**NDUFA4 (Uncharacterized protein) in Cavia porcellus**

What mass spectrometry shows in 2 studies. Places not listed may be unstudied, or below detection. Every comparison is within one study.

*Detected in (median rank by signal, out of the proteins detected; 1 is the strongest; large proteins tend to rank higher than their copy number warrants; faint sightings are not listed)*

- retina [#1000 of 6600 (1 study)]
- choroid [#1300 of 6700 (1 study)]
- cochlea [#640 of 1300 (1 study)]
- sclera [#1700 of 6100 (1 study)]